# Ns5atp4 LOC361985 protein, Rattus norvegicus

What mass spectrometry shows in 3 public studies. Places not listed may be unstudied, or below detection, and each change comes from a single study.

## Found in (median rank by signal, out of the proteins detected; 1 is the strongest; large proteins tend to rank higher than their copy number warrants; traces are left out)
hippocampus: no. 4100 of 8900 (2 studies, 3600 to 4500)
INS-1E cells: no. 5200 of 10000 (1 study)

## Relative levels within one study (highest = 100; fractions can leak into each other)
fractions of INS-1E cells: membranes 100, nucleus 44, whole 39

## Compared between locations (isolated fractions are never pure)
Rattus norvegicus INS-1E cells | membrane fraction vs total lysate | 2.1× higher (n=3)